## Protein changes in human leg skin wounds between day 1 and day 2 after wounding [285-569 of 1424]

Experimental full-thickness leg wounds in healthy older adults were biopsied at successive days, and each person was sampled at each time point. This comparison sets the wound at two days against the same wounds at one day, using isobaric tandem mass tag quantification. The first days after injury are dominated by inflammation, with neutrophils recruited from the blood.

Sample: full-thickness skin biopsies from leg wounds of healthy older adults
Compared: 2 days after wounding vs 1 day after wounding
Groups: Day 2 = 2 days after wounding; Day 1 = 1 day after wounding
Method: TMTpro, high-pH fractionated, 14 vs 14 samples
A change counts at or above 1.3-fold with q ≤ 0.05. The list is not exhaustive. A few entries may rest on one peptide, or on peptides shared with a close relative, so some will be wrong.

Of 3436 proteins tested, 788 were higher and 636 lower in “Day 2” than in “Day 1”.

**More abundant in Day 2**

| Gene name | Accession | Fold change | Consistent replicates |
| --- | --- | --- | --- |
| HACD2 | Q6Y1H2 | 2.1x | 7/9 |
| HM13 | Q8TCT9 | 2.1x | 14/14 |
| G6PD | P11413 | 2.1x | 14/14 |
| NEDD4 | P46934 | 2.1x | 14/14 |
| NUDT19 | A8MXV4 | 2.1x | 13/14 |
| RAB31 | Q13636 | 2.1x | 8/9 |
| DYSF | O75923 | 2.1x | 14/14 |
| LPCAT2 | Q7L5N7 | 2.1x | 12/14 |
| RAB6B | Q9NRW1 | 2.1x | 9/9 |
| MX1 | P20591 | 2.1x | 14/14 |
| IPO7 | O95373 | 2.1x | 14/14 |
| INO80 | Q9ULG1 | 2x | 10/10 |
| FBXO7 | Q9Y3I1 | 2x | 9/9 |
| CHI3L1 | P36222 | 2x | 10/10 |
| HMGB2 | P26583 | 2x | 13/14 |
| AOC3 | Q16853 | 2x | 12/14 |
| MON2 | Q7Z3U7 | 2x | 9/9 |
| ELMO2 | Q96JJ3 | 2x | 13/14 |
| FGG | P02679 | 2x | 14/14 |
| PPFIA1 | Q13136 | 2x | 9/9 |
| C4BPA | P04003 | 2x | 14/14 |
| PGM2L1 | Q6PCE3 | 2x | 9/9 |
| MMP10 | P09238 | 2x | 14/14 |
| CD177 | Q8N6Q3 | 2x | 7/10 |
| PLEK | P08567 | 2x | 12/14 |
| MPP1 | Q00013 | 2x | 14/14 |
| AP3M1 | Q9Y2T2 | 2x | 14/14 |
| MLEC | Q14165 | 2x | 14/14 |
| ALOX5 | P09917 | 2x | 9/9 |
| GP1BA | P07359 | 2x | 14/14 |
| COX7C | P15954 | 2x | 14/14 |
| MME | P08473 | 2x | 14/14 |
| MYH9 | P35579 | 2x | 14/14 |
| PTPN6 | P29350 | 2x | 14/14 |
| SERPINB1 | P30740 | 2x | 14/14 |
| TUBB1 | Q9H4B7 | 1.9x | 8/9 |
| APOB | P04114 | 1.9x | 14/14 |
| PADI2 | Q9Y2J8 | 1.9x | 14/14 |
| FLOT2 | Q14254 | 1.9x | 14/14 |
| MTOR | P42345 | 1.9x | 9/9 |
| UNC13D | Q70J99 | 1.9x | 9/9 |
| POLR2C | P19387 | 1.9x | 13/14 |
| NCF1C | A8MVU1 | 1.9x | 8/10 |
| VWF | P04275 | 1.9x | 14/14 |
| CCN1 | O00622 | 1.9x | 14/14 |
| MYO1F | O00160 | 1.9x | 14/14 |
| CRPPA | A4D126 | 1.9x | 11/14 |
| DAPK3 | O43293 | 1.9x | 9/9 |
| DMTN | Q08495 | 1.9x | 9/9 |
| CD47 | Q08722 | 1.9x | 13/14 |
| TOMM40 | O96008 | 1.9x | 14/14 |
| MAOA | P21397 | 1.9x | 13/14 |
| ANKRD35 | Q8N283 | 1.9x | 9/9 |
| LYN | P07948 | 1.9x | 14/14 |
| DHX38 | Q92620 | 1.9x | 9/9 |
| PC | P11498 | 1.9x | 10/10 |
| HK2 | P52789 | 1.9x | 8/9 |
| GLUL | P15104 | 1.9x | 14/14 |
| NT5C2 | P49902 | 1.9x | 11/14 |
| FASN | P49327 | 1.9x | 14/14 |
| ALAD | P13716 | 1.9x | 14/14 |
| A2M | P01023 | 1.9x | 14/14 |
| ATAD3B | Q5T9A4 | 1.9x | 9/9 |
| APOBR | Q0VD83 | 1.9x | 14/14 |
| PI4K2A | Q9BTU6 | 1.9x | 9/9 |
| HBS1L | Q9Y450 | 1.9x | 9/9 |
| FLOT1 | O75955 | 1.9x | 14/14 |
| PPBP | P02775 | 1.9x | 14/14 |
| CD1C | P29017 | 1.9x | 10/10 |
| WDR37 | Q9Y2I8 | 1.8x | 9/9 |
| TNPO1 | Q92973 | 1.8x | 13/14 |
| LYZ | P61626 | 1.8x | 14/14 |
| SNCA | P37840 | 1.8x | 12/14 |
| PRKCD | Q05655 | 1.8x | 9/9 |
| SYK | P43405 | 1.8x | 14/14 |
| KCNAB2 | Q13303 | 1.8x | 12/14 |
| F11R | Q9Y624 | 1.8x | 13/14 |
| CD151 | P48509 | 1.8x | 13/14 |
| TM9SF3 | Q9HD45 | 1.8x | 10/10 |
| NQO1 | P15559 | 1.8x | 11/14 |
| KRT6B | P04259 | 1.8x | 14/14 |
| RAB10 | P61026 | 1.8x | 14/14 |
| NRP1 | O14786 | 1.8x | 14/14 |
| BID | P55957 | 1.8x | 14/14 |
| HDDC2 | Q7Z4H3 | 1.8x | 10/10 |
| YKT6 | O15498 | 1.8x | 14/14 |
| CARM1 | Q86X55 | 1.8x | 14/14 |
| CPN2 | P22792 | 1.8x | 14/14 |
| RNASE2 | P10153 | 1.8x | 10/14 |
| PIBF1 | Q8WXW3 | 1.8x | 8/9 |
| HMOX1 | P09601 | 1.8x | 14/14 |
| RP2 | O75695 | 1.8x | 14/14 |
| ADSL | P30566 | 1.8x | 13/14 |
| ACSL1 | P33121 | 1.8x | 14/14 |
| DDI2 | Q5TDH0 | 1.8x | 14/14 |
| SYNE2 | Q8WXH0 | 1.8x | 14/14 |
| AP3D1 | O14617 | 1.8x | 14/14 |
| LDHB | P07195 | 1.8x | 13/14 |
| TMED5 | Q9Y3A6 | 1.8x | 8/9 |
| ACSS2 | Q9NR19 | 1.8x | 8/9 |
| RPIA | P49247 | 1.8x | 14/14 |
| CRLF3 | Q8IUI8 | 1.8x | 13/14 |
| STK4 | Q13043 | 1.8x | 14/14 |
| PTX3 | P26022 | 1.8x | 14/14 |
| MYBBP1A | Q9BQG0 | 1.8x | 14/14 |
| NCBP1 | Q09161 | 1.8x | 14/14 |
| BCAP31 | P51572 | 1.8x | 11/14 |
| NDUFS5 | O43920 | 1.8x | 11/14 |
| DAD1 | P61803 | 1.8x | 14/14 |
| CPNE3 | O75131 | 1.7x | 13/14 |
| MGST1 | P10620 | 1.7x | 9/9 |
| VPS45 | Q9NRW7 | 1.7x | 9/9 |
| NDUFA11 | Q86Y39 | 1.7x | 9/9 |
| CYC1 | P08574 | 1.7x | 13/14 |
| FMNL1 | O95466 | 1.7x | 14/14 |
| GLB1 | P16278 | 1.7x | 14/14 |
| ATP6V0A1 | Q93050 | 1.7x | 14/14 |
| RAI14 | Q9P0K7 | 1.7x | 12/14 |
| PIP4K2A | P48426 | 1.7x | 14/14 |
| MRPL30 | Q8TCC3 | 1.7x | 7/9 |
| PRKCB | P05771 | 1.7x | 9/9 |
| C9orf40 | Q8IXQ3 | 1.7x | 13/14 |
| TPBG | Q13641 | 1.7x | 14/14 |
| ERLEC1 | Q96DZ1 | 1.7x | 14/14 |
| GNAI2 | P04899 | 1.7x | 13/14 |
| COMMD5 | Q9GZQ3 | 1.7x | 14/14 |
| EIF4EBP1 | Q13541 | 1.7x | 10/10 |
| THY1 | P04216 | 1.7x | 11/14 |
| LAMB2 | P55268 | 1.7x | 13/14 |
| TCN1 | P20061 | 1.7x | 9/9 |
| GBF1 | Q92538 | 1.7x | 13/14 |
| CD36 | P16671 | 1.7x | 13/14 |
| CRELD1 | Q96HD1 | 1.7x | 9/9 |
| GNG2 | P59768 | 1.7x | 13/14 |
| CD63 | P08962 | 1.7x | 12/14 |
| POTEI | P0CG38 | 1.7x | 8/9 |
| COTL1 | Q14019 | 1.7x | 13/14 |
| MT-ND2 | P03891 | 1.7x | 9/9 |
| RTN3 | O95197 | 1.7x | 13/14 |
| VSIR | Q9H7M9 | 1.7x | 8/9 |
| COG4 | Q9H9E3 | 1.7x | 9/9 |
| TCIRG1 | Q13488 | 1.7x | 9/9 |
| CRISPLD2 | Q9H0B8 | 1.7x | 12/14 |

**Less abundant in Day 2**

| Symbol | Accession | Fold change | Consistent replicates |
| --- | --- | --- | --- |
| LYVE1 | Q9Y5Y7 | 1.9x | 13/14 |
| CALD1 | Q05682 | 1.9x | 14/14 |
| HNRNPAB | Q99729 | 1.9x | 14/14 |
| CDSN | Q15517 | 1.9x | 14/14 |
| ZC3H18 | Q86VM9 | 1.9x | 14/14 |
| OLFML3 | Q9NRN5 | 1.9x | 14/14 |
| CIAPIN1 | Q6FI81 | 1.9x | 10/14 |
| NBN | O60934 | 1.9x | 9/9 |
| SERPINF1 | P36955 | 1.9x | 14/14 |
| MFAP5 | Q13361 | 1.9x | 14/14 |
| DCN | P07585 | 1.9x | 14/14 |
| TXNRD2 | Q9NNW7 | 1.9x | 14/14 |
| SF3A2 | Q15428 | 1.9x | 13/14 |
| DTD1 | Q8TEA8 | 1.9x | 9/9 |
| PPIH | O43447 | 1.8x | 8/9 |
| HMGN4 | O00479 | 1.8x | 14/14 |
| PYCARD | Q9ULZ3 | 1.8x | 14/14 |
| HSPE1 | P61604 | 1.8x | 14/14 |
| TBC1D10B | Q4KMP7 | 1.8x | 10/10 |
| C6orf132 | Q5T0Z8 | 1.8x | 10/10 |
| PAIP2 | Q9BPZ3 | 1.8x | 13/14 |
| SF3B6 | Q9Y3B4 | 1.8x | 10/10 |
| DSTN | P60981 | 1.8x | 14/14 |
| CFL1 | P23528 | 1.8x | 13/14 |
| AKR1C1 | Q04828 | 1.8x | 14/14 |
| WASF2 | Q9Y6W5 | 1.8x | 11/14 |
| PEA15 | Q15121 | 1.8x | 14/14 |
| TPM1 | P09493 | 1.8x | 14/14 |
| LSM3 | P62310 | 1.8x | 14/14 |
| RPS26 | P62854 | 1.8x | 13/14 |
| CFD | P00746 | 1.8x | 14/14 |
| CD34 | P28906 | 1.8x | 14/14 |
| TPD52 | P55327 | 1.8x | 14/14 |
| LUM | P51884 | 1.8x | 13/14 |
| MIEN1 | Q9BRT3 | 1.8x | 14/14 |
| SARNP | P82979 | 1.8x | 14/14 |
| PHPT1 | Q9NRX4 | 1.8x | 14/14 |
| NPM1 | P06748 | 1.8x | 14/14 |
| LAD1 | O00515 | 1.8x | 14/14 |
| RPL23A | P62750 | 1.8x | 13/14 |
| SRP14 | P37108 | 1.8x | 14/14 |
| VCAN | P13611 | 1.8x | 14/14 |
| CALML5 | Q9NZT1 | 1.8x | 14/14 |
| UQCRH | P07919 | 1.8x | 13/14 |
| TNXB | P22105 | 1.8x | 14/14 |
| RPL31 | P62899 | 1.8x | 12/14 |
| MARCKS | P29966 | 1.8x | 14/14 |
| RPSA | P08865 | 1.8x | 13/14 |
| FMOD | Q06828 | 1.8x | 14/14 |
| MRTFB | Q9ULH7 | 1.8x | 10/10 |
| DNASE2 | O00115 | 1.8x | 14/14 |
| GLTP | Q9NZD2 | 1.8x | 14/14 |
| KRT19 | P08727 | 1.8x | 9/9 |
| AKR1C3 | P42330 | 1.8x | 14/14 |
| CTBS | Q01459 | 1.8x | 12/14 |
| GOT2 | P00505 | 1.7x | 14/14 |
| MT1X | P80297 | 1.7x | 9/10 |
| TPSAB1 | Q15661 | 1.7x | 14/14 |
| ARPP19 | P56211 | 1.7x | 10/10 |
| FDX1 | P10109 | 1.7x | 14/14 |
| GLO1 | Q04760 | 1.7x | 14/14 |
| RPL28 | P46779 | 1.7x | 14/14 |
| PAFAH1B2 | P68402 | 1.7x | 14/14 |
| APCS | P02743 | 1.7x | 14/14 |
| SLC25A25 | Q6KCM7 | 1.7x | 10/10 |
| KHDRBS1 | Q07666 | 1.7x | 13/14 |
| SLC34A3 | Q8N130 | 1.7x | 10/10 |
| SPEF2 | Q9C093 | 1.7x | 10/10 |
| COA4 | Q9NYJ1 | 1.7x | 9/9 |
| PSIP1 | O75475 | 1.7x | 14/14 |
| ADI1 | Q9BV57 | 1.7x | 14/14 |
| PTGDS | P41222 | 1.7x | 9/10 |
| GABARAPL2 | P60520 | 1.7x | 12/14 |
| RALY | Q9UKM9 | 1.7x | 14/14 |
| CXCL14 | O95715 | 1.7x | 10/14 |
| ICAM2 | P13598 | 1.7x | 13/14 |
| ETFA | P13804 | 1.7x | 13/14 |
| CAPG | P40121 | 1.7x | 13/14 |
| EIF4B | P23588 | 1.7x | 14/14 |
| ATP5IF1 | Q9UII2 | 1.7x | 14/14 |
| HSPA2 | P54652 | 1.7x | 14/14 |
| GOPC | Q9HD26 | 1.7x | 9/9 |
| CD99 | P14209 | 1.7x | 13/14 |
| CTTN | Q14247 | 1.7x | 14/14 |
| HSBP1 | O75506 | 1.7x | 14/14 |
| DPYSL2 | Q16555 | 1.7x | 14/14 |
| CTSV | O60911 | 1.7x | 10/10 |
| PPP1R2 | P41236 | 1.7x | 14/14 |
| SUMO1 | P63165 | 1.7x | 14/14 |
| RPL29 | P47914 | 1.7x | 13/14 |
| TSN | Q15631 | 1.7x | 14/14 |
| IRF2BP1 | Q8IU81 | 1.7x | 9/9 |
| CRABP2 | P29373 | 1.7x | 14/14 |
| RPL22 | P35268 | 1.7x | 14/14 |
| PDLIM5 | Q96HC4 | 1.7x | 14/14 |
| CHMP1A | Q9HD42 | 1.7x | 14/14 |
| TSPAN8 | P19075 | 1.7x | 7/9 |
| CFL2 | Q9Y281 | 1.7x | 14/14 |
| DES | P17661 | 1.7x | 12/14 |
| HNRNPD | Q14103 | 1.7x | 14/14 |
| EIF4H | Q15056 | 1.7x | 14/14 |
| COMMD3 | Q9UBI1 | 1.7x | 14/14 |
| ZRANB2 | O95218 | 1.7x | 12/14 |
| SORBS2 | O94875 | 1.7x | 14/14 |
| RPL35A | P18077 | 1.7x | 13/14 |
| ZNF185 | O15231 | 1.7x | 14/14 |
| GAR1 | Q9NY12 | 1.7x | 13/14 |
| RPL8 | P62917 | 1.7x | 12/14 |
| SART1 | O43290 | 1.6x | 10/10 |
| HEBP2 | Q9Y5Z4 | 1.6x | 14/14 |
| DDX23 | Q9BUQ8 | 1.6x | 11/14 |
| TPI1 | P60174 | 1.6x | 14/14 |
| SGSH | P51688 | 1.6x | 10/10 |
| CASP14 | P31944 | 1.6x | 14/14 |
| PEBP1 | P30086 | 1.6x | 14/14 |
| CD2BP2 | O95400 | 1.6x | 10/14 |
| CHMP2B | Q9UQN3 | 1.6x | 8/10 |
| MTDH | Q86UE4 | 1.6x | 12/14 |
| NEDD8 | Q15843 | 1.6x | 14/14 |
| SNX18 | Q96RF0 | 1.6x | 14/14 |
| QDPR | P09417 | 1.6x | 11/14 |
| GNG12 | Q9UBI6 | 1.6x | 13/14 |
| PIP | P12273 | 1.6x | 13/14 |
| ZC3H11B | A0A1B0GTU1 | 1.6x | 12/14 |
| TGM3 | Q08188 | 1.6x | 14/14 |
| IGLV1-47 | P01700 | 1.6x | 9/9 |
| HTRA1 | Q92743 | 1.6x | 13/14 |
| CNBP | P62633 | 1.6x | 14/14 |
| EEF1B2 | P24534 | 1.6x | 13/14 |
| SBDS | Q9Y3A5 | 1.6x | 14/14 |
| TRIAP1 | O43715 | 1.6x | 8/9 |
| AAMDC | Q9H7C9 | 1.6x | 14/14 |
| MECP2 | P51608 | 1.6x | 9/9 |
| GSN | P06396 | 1.6x | 13/14 |
| H2BC18 | Q5QNW6 | 1.6x | 12/14 |
| SRSF10 | O75494 | 1.6x | 14/14 |
| NCL | P19338 | 1.6x | 13/14 |
| TF | P02787 | 1.6x | 14/14 |
| LY6D | Q14210 | 1.6x | 11/14 |
| CCDC43 | Q96MW1 | 1.6x | 9/9 |
| DYNLL1 | P63167 | 1.6x | 14/14 |
| CTHRC1 | Q96CG8 | 1.6x | 14/14 |